1,4-Cyclohexanedicarboxylic acid

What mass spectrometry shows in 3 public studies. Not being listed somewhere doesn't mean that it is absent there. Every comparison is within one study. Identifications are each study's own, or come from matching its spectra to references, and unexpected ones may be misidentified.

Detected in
* jejunum lumen (Homo sapiens): 1 study
* urine (Homo sapiens): 1 study
* cecal contents (Mus musculus): 1 study
* cecal contents (Mus musculus with Eggerthella lenta): 1 study
* large intestine contents (Mus musculus): 1 study
* large intestine contents (Mus musculus with Eggerthella lenta): 1 study
* small intestine contents (Mus musculus): 1 study
* small intestine contents (Mus musculus with Eggerthella lenta): 1 study
* blood serum (Mus musculus): 1 study